Caenorhabditis elegans N-alpha-AcetylTransferase C complex subunit (natc-1)

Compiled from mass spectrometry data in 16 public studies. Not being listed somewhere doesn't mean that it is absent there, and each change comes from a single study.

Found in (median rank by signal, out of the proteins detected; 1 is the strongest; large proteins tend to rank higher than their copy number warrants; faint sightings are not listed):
• whole animal [no. 2000 of 5000 (3 studies, 1900 to 2400)]
• young adult [no. 2500 of 5200 (2 studies, 2300 to 2700)]
• gonad [no. 1800 of 2700 (1 study)]
• dauer larva [no. 2000 of 3100 (1 study)]
• larva [no. 2100 of 3300 (1 study)]
• whole organism [no. 2600 of 4100 (4 studies, 1500 to 3100)]
• whole body [no. 3000 of 5100 (3 studies, 2600 to 3000)]

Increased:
• added Sip1 vs no added chaperone, in insoluble fraction of lysate from non-synchronized hsp-17 deletion Caenorhabditis elegans heated at 37 °C: 2.3× (n=4)
• day 15 vs day 1 of adulthood, wild type, in whole adult C. elegans worms: 2.3× (n=4)

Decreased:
• daf-2(e1370) vs wild type, both at day 15 of adulthood, in whole adult C. elegans worms: 3.9× (n=4)

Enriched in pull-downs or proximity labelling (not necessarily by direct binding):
• DAF-16::TurboID pull-down vs control line pull-down, wild-type background, in streptavidin pull-downs of biotinylated proteins from whole Caenorhabditis elegans animals: 130× (n=3)
• DAF-16::TurboID pull-down in daf-2(e1370) vs control line pull-down, in streptavidin pull-downs of biotinylated proteins from whole Caenorhabditis elegans animals: 99× (n=3)
• Hsp16.2 pull-down vs pre-immune serum control, at 37 °C, in antiserum co-immunoprecipitations from lysate of mixed-stage Caenorhabditis elegans worms: quantified only in Hsp16.2 37 °C (n=3)